# A0A804R153, Malic enzyme, Zea mays

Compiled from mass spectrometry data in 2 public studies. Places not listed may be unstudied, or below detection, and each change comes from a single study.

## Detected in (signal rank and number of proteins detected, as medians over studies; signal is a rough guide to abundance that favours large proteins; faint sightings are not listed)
  leaf; rank 230 of 1200 (1 study)

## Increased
  PEG osmotic stress vs control in tolerant line [leaves of popcorn maize seedlings of the osmotic-tolerant inbred line 1824-2]: quantified only in Tolerant PEG (n=3)
  PEG osmotic stress vs control in sensitive line [leaves of popcorn maize seedlings of the osmotic-sensitive inbred line 1877-3]: quantified only in Sensitive PEG (n=3)